Title: JEQ12_008539 – FYVE and coiled-coil domain-containing protein 1, Ovis aries [A0A6P7D3V8]

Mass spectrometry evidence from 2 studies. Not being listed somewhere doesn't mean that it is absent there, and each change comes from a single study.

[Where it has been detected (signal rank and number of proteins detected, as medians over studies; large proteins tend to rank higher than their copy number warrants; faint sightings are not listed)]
liver: no. 2800 of 4800 (1 study)

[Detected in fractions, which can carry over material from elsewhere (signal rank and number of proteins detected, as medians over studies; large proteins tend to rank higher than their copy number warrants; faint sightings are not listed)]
amniotic epithelial cells, culture medium: no. 140 of 2400 (1 study)
amniotic epithelial cells, microvesicle-depleted culture medium: no. 180 of 2100 (1 study)